**C10:0 N-Acyl arginine**

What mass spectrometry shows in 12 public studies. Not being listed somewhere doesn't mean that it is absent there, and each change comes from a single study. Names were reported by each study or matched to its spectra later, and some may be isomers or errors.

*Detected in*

- cultured cells (Bacillus subtilis); 5 studies
- cultured cells (Bacillus cereus); 1 study
- cultured cells (Erwinia endophytica); 1 study
- cultured cells (Escherichia coli); 1 study
- cultured cells (Lacticaseibacillus casei); 1 study
- cultured cells (Pseudomonas aeruginosa); 1 study
- cultured cells (Pseudomonas chlororaphis); 1 study
- cultured cells (Pseudomonas chlororaphis with Bacillus subtilis); 1 study
- cultured cells (Rahnella aquatilis); 1 study
- cultured cells (Staphylococcus aureus); 1 study
- cultured cells (Yokenella regensburgei); 1 study
- cultured cells (unidentified bacterium (cheese culture strain JB182)); 1 study

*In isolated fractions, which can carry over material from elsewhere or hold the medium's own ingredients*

- cultured cells, culture medium (Parabacteroides johnsonii); 1 study